# p-Cresol sulfate

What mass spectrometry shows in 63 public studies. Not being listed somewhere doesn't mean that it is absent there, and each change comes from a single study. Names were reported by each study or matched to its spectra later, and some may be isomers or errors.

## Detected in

• blood plasma (Homo sapiens)  14 studies
• blood serum (Mus musculus)  7 studies
• blood serum (Homo sapiens)  6 studies
• urine (Homo sapiens)  4 studies
• blood plasma (Mus musculus)  4 studies
• feces (Homo sapiens)  3 studies
• skeletal muscle (Bos taurus)  2 studies
• colon contents (Mus musculus)  2 studies
• uterine fluid (Bos taurus)  1 study
• blood serum (Bos taurus)  1 study
• blood serum (Canis lupus familiaris)  1 study
• scalp (Homo sapiens)  1 study
• breast milk (Homo sapiens)  1 study
• blood serum (Homo sapiens with Plasmodium falciparum)  1 study
• liver (Homo sapiens)  1 study
• melanoma xenograft tumor (Homo sapiens with Mus musculus)  1 study
• saliva (Homo sapiens)  1 study
• blood (Homo sapiens)  1 study
• red blood cells (Homo sapiens)  1 study
• cerebrospinal fluid (Homo sapiens)  1 study
• IMR-90 cells (Homo sapiens)  1 study
• clear cell renal cell carcinoma (Homo sapiens)  1 study
• kidney (Homo sapiens)  1 study
• lung (Mus musculus)  1 study
• feces (Mus musculus)  1 study
• blood plasma (Mus musculus with Plasmodium chabaudi)  1 study
• cecum (Mus musculus)  1 study
• heart (Mus musculus)  1 study
• colon mucosa (Mus musculus)  1 study
• proximal small intestine contents (Mus musculus)  1 study
• mid small intestine contents (Mus musculus)  1 study
• distal small intestine contents (Mus musculus)  1 study
• cecal contents (Mus musculus)  1 study
• bronchoalveolar lavage fluid (Mus musculus)  1 study
• gastrocnemius muscle (Mus musculus)  1 study
• small cell lung cancer cells (Mus musculus)  1 study
• rumen fluid (Ovis aries)  1 study
• right ventricle (Rattus norvegicus)  1 study
• liver (Rattus norvegicus)  1 study
• urine (Rattus norvegicus)  1 study
• blood plasma (Rattus norvegicus)  1 study
• dental plaque (microbial community with Homo sapiens)  1 study
• feces (microbial community with Homo sapiens)  1 study

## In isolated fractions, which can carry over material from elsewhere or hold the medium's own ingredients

• breast milk, fat fraction (Homo sapiens)  1 study
• breast milk, skim fraction (Homo sapiens)  1 study
• brain, tissue homogenate supernatant (Mus musculus with Staphylococcus aureus)  1 study
• galea, tissue homogenate supernatant (Mus musculus with Staphylococcus aureus)  1 study
• periprosthetic tissue, tissue homogenate supernatant (Mus musculus with Staphylococcus aureus)  1 study
• HEC-1-A cells, culture medium (Streptococcus pyogenes with Homo sapiens)  1 study

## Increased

• serum of adult male C57BL/6J mice; ozone vs air exposure, both on normal drinking water: 13-fold (n=8)
• serum of adult C57BL/6J mice fed a casein diet; adenine-induced chronic kidney disease vs control casein diet: 2.5-fold (n=8)
• bronchoalveolar lavage fluid of adult male C57BL/6 mice; bleomycin (1 week) vs saline: 20-fold (n=6)
• bronchoalveolar lavage fluid of adult male C57BL/6 mice; bleomycin (2 weeks) vs saline: 31-fold (n=6)
• bronchoalveolar lavage fluid of adult male C57BL/6 mice; bleomycin (4 weeks) vs saline: 6.8-fold (n=6)
• cecal content of cefoperazone-treated adult C57BL/6 mice; 30 h after C. difficile challenge vs before challenge: 130-fold (n=7)
• post-mortem liver tissue of children; age 1 to under 6 years vs under 1 year: 11-fold (n=12)
• lungs of 10-week-old female WT C57BL/6J mice; ozone (2 ppm, 3 h) vs room air in WT mice: 5.5-fold (n=8)
• lung tissue of adult male C57BL/6J mice; ozone vs air, both on control water: 22-fold (n=8)
• lung tissue of adult male C57BL/6J mice; ozone vs air, both on antibiotic water: 25-fold (n=7)
• right ventricular free wall of adult male rats; monocrotaline with vehicle vs control: 2-fold (n=10)
• cooked pectoralis profundus muscle of Black Angus cattle; pasture-finished vs grain-finished: 1.6-fold (n=18)
• small cell lung cancer cells derived from Rb1/Trp53 floxed (RP) mouse tumours; ASCL1-high neuroendocrine floaters vs ASCL1-low non-neuroendocrine stickers: 3.6-fold (n=10)

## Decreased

• EDTA blood plasma of 10-month-old male db/db mice vs EDTA blood plasma of 10-month-old male db/m mice; db/db diabetic vs db/m control, both at night (ZT17): 2-fold (n=3)
• blood plasma of healthy adults with overweight or obesity; high-dose glucagon infusion 71 h vs before infusion: 1.7-fold (n=10)
• plasma of mice bearing WM3000 human melanoma xenografts; LCT-MCT ketogenic diet vs control diet: 4.6-fold (n=12)
• plasma of mice bearing WM3311 human melanoma xenografts; long-chain triglyceride ketogenic diet vs control diet: 1.9-fold (n=10)
• plasma of mice bearing WM3311 human melanoma xenografts; LCT-MCT ketogenic diet vs control diet: 4.4-fold (n=10)
• plasma of mice bearing WM47 human melanoma xenografts; long-chain triglyceride ketogenic diet vs control diet: 1.6-fold (n=7)
• plasma of mice bearing WM47 human melanoma xenografts; LCT-MCT ketogenic diet vs control diet: 2.4-fold (n=7)
• serum of adult male C57BL/6J mice; antibiotic cocktail vs normal drinking water, both exposed to air: 19-fold (n=7)
• WM3000 human melanoma xenograft tumors in mice; long-chain triglyceride ketogenic diet vs control diet: 4-fold (n=12)
• overnight urine of adult Sprague-Dawley rats; high-salt diet (4.0% NaCl) for 14 days vs low-salt diet (0.4% NaCl): 3.2-fold (n=5)